Very-long-chain (3R)-3-hydroxyacyl-CoA dehydratase PASTICCINO 2 (PAS2) in Arabidopsis thaliana

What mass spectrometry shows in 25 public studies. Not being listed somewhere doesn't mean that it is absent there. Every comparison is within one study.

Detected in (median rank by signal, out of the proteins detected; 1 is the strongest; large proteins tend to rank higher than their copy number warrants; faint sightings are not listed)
• seed  rank 1100 of 7800 (1 study)
• dry seed  rank 950 of 2800 (1 study)
• rosette  rank 1600 of 4600 (2 studies, 1300 to 1800)
• root  rank 1900 of 6600 (5 studies, 1000 to 2900)
• leaf epidermis  rank 1800 of 3700 (1 study)
• seedling  rank 2100 of 4500 (8 studies, middle half 1600 to 2500)
• shoot  rank 2300 of 5200 (4 studies, 1300 to 2600)
• leaf  rank 2100 of 3100 (1 study)
• whole plant  rank 2900 of 4600 (4 studies, 2200 to 6100)

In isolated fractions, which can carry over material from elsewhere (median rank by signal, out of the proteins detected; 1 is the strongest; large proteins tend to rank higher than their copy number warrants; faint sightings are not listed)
• seed, polysomes  rank 680 of 5300 (1 study)
• seed, monosomes  rank 840 of 6300 (1 study)
• inflorescence, nuclei-enriched extract  rank 700 of 3200 (1 study)

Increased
• Cvi-0 vs Col-0, imbibed seeds, monosomal fraction, in seeds of Arabidopsis thaliana accession Cvi-0 vs seeds of Arabidopsis thaliana accession Col-0: 4.3-fold (n=3)
• carbon starvation vs control with carbon, in atg5 knockout, in Arabidopsis thaliana plants: 1.8-fold (n=4)

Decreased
• pNHP1 line vs wild type, in leaves of 28-day-old Arabidopsis thaliana plants: 1.6-fold (n=3)
• pNHP2 line vs wild type, in leaves of 28-day-old Arabidopsis thaliana plants: 1.6-fold (n=3)
• heterozygous uS10c deletion vs wild type, in 3-day-old Arabidopsis thaliana seedlings: 35-fold (n=3)